ATP synthase F(0) complex subunit B2, mitochondrial (asb-2), Caenorhabditis elegans [Q19126]

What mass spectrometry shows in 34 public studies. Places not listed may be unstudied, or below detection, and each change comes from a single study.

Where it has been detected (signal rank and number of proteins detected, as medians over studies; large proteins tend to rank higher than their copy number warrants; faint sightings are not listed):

L4 larva; rank 140 of 3800 (2 studies, 110 to 170)
intestine; rank 110 of 2100 (1 study)
dauer larva; rank 140 of 3100 (1 study)
whole animal; rank 200 of 4700 (4 studies, 130 to 540)
larva; rank 180 of 3300 (1 study)
young adult; rank 190 of 3000 (4 studies, 140 to 410)
whole organism; rank 230 of 3800 (7 studies, 86 to 370)
whole body; rank 220 of 3300 (10 studies, middle half 200 to 470)
gravid adult; rank 230 of 3400 (1 study)
adult worm; rank 190 of 2100 (1 study)
whole body (Caenorhabditis elegans with Salmonella enterica); rank 100 of 320 (1 study)
whole worm; rank 340 of 1400 (1 study)
gonad; rank 530 of 2500 (1 study)

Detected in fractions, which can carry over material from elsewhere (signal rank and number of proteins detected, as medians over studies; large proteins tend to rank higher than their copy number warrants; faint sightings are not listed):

whole animal, polysomes; rank 80 of 2900 (1 study)
whole-animal lysate, insoluble fraction; rank 95 of 2700 (1 study)
L4 larva, mitochondria; rank 140 of 5900 (1 study)
whole animal, insoluble fraction; rank 240 of 3900 (1 study)
larva, soluble fraction; rank 170 of 790 (1 study)
whole-animal lysate, soluble fraction; rank 420 of 4000 (1 study)

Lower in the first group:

day 6 vs day 0, wild type [insoluble protein aggregates from Caenorhabditis elegans]: 2.5× (n=3)
added Sip1 vs no added chaperone [soluble fraction of lysate from non-synchronized hsp-17 deletion Caenorhabditis elegans heated at 37 °C]: 1.8× (n=4)
day 15 vs day 1 of adulthood, wild type [whole adult C. elegans worms]: 1.5× (n=4)

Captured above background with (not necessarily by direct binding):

anti-Lys48-linked polyubiquitin IP vs anti-FLAG control IP [immunoprecipitates from wild-type Caenorhabditis elegans at day 5 of adulthood]: 2.9× (n=3)
ATG-18::GFP pull-down in wild-type vs N2 without GFP [anti-GFP pull-downs from adult Caenorhabditis elegans]: quantified only in ATG-18 wild-type (n=3)

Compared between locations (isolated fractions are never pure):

gonad vs intestine, single-worm tissue [Caenorhabditis elegans]: 8.7× lower (n=6)
gonad vs intestine, tissue pooled from five worms [Caenorhabditis elegans]: 10× lower (n=4)
gonad vs intestine [Caenorhabditis elegans]: 13× lower (n=3)